# Homo sapiens Phosphatidylcholine translocator ABCB4 (ABCB4)

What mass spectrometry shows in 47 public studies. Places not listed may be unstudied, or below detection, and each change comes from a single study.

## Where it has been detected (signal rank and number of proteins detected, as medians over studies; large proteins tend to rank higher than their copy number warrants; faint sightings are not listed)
  SEM cells: rank 330 of 8100 (1 study)
  bile: rank 350 of 2000 (2 studies, 310 to 380)
  liver spheroids: rank 2000 of 5900 (1 study)
  adrenal gland: rank 1900 of 3600 (1 study)
  hepatocytes: rank 2100 of 3500 (5 studies, 1600 to 2300)
  primary hepatocytes: rank 2600 of 5400 (2 studies, 1700 to 3400)
  hepatocyte spheroids: rank 2100 of 3700 (1 study)
  liver: rank 2500 of 4900 (13 studies, middle half 1900 to 2900)
  SH-SY5Y cells: rank 3900 of 9400 (3 studies, 3100 to 4600)
  LNCaP AI cells: rank 3500 of 6700 (1 study)
  MAST109 cells: rank 4000 of 8700 (1 study)
  interventricular septum: rank 3300 of 5400 (1 study)
  THP-1 macrophages: rank 3900 of 7100 (1 study)
  THP-1 macrophages (Homo sapiens with Vaccinia virus): rank 3900 of 7200 (1 study)
  metastatic pancreatic ductal adenocarcinoma tumor: rank 4300 of 7000 (1 study)
  Huh1 cells: rank 4000 of 5900 (2 studies, 2500 to 5500)
  HepG2 cells: rank 5100 of 8900 (2 studies, 5000 to 5200)
  prefrontal cortex: rank 5200 of 8500 (1 study)
  renal proximal tubular epithelial cells (Homo sapiens with BK polyomavirus): rank 5100 of 7500 (1 study)
  renal proximal tubular epithelial cells: rank 5100 of 7500 (1 study)

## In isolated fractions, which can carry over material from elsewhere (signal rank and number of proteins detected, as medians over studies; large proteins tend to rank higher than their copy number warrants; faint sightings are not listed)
  amniotic fluid, extracellular vesicles: rank 970 of 4100 (2 studies, 620 to 1300)

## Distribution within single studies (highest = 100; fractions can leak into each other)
  biliary tract cancer cell lines 100, large intestine cancer cell lines 46, kidney cancer cell lines 32, liver cancer cell lines 23, down to soft tissue cancer cell lines 10
  hepatocytes 100, Kupffer cells 6
  KOPN-8 cells 100, RCH-ACV cells 61, COG-LL-356h cells 46, Kasumi-10 cells 40, down to MOLT-14 cells 11

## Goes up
  elafibranor (5x Cmax, 7 days) vs DMSO vehicle [3D spheroids of primary human hepatocytes]: 2-fold (n=5)
  serum-free substitute vs fetal bovine serum at seeding, 3 weeks culture [3D spheroids of primary human hepatocytes]: 1.6-fold (n=4)
  iPSC-derived endothelial cells (day 21) vs undifferentiated iPSCs [human iPSC-derived endothelial cells vs human induced pluripotent stem cells]: 4.5-fold (n=3)
  hepatocellular carcinoma vs intrahepatic cholangiocarcinoma on normal liver [fresh-frozen tumour tissue from patients with liver or bile duct cancers]: 4.7-fold (n=6)
  severe alcohol-related hepatitis vs alcohol-related cirrhosis [RIPA-insoluble protein fraction of human liver tissue]: 2.5-fold (n=11)
  48 h after enzymatic dissociation vs undissociated monolayer [human induced pluripotent stem cell-derived retinal pigment epithelium monolayers]: 1.4-fold (n=3)

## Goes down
  term vs second trimester gestation [extracellular vesicles isolated from human amniotic fluid]: 2.9-fold (n=6)
  iPSC 201B7 vs parental dermal fibroblasts [human induced pluripotent stem cells 201B7 vs human dermal fibroblasts HDF1388 in culture]: quantified only in Fibroblasts (n=3)
  lymphocyte-rich hepatocellular carcinoma vs adjacent normal tissue [formalin-fixed paraffin-embedded liver tissue from patients with hepatocellular carcinoma]: 1.6-fold (n=13)

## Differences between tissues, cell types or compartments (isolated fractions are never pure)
  hepatic stellate cells vs hepatocytes [Homo sapiens]: quantified only in Hepatocytes (n=3)
  HepG2 cells vs PH5CH hepatocytes [Homo sapiens]: 1.9-fold lower (n=3)
  HLE cells vs PH5CH hepatocytes [Homo sapiens]: 65-fold lower (n=3)
  liver sinusoidal endothelial cells vs hepatocytes [Homo sapiens]: quantified only in Hepatocytes (n=3)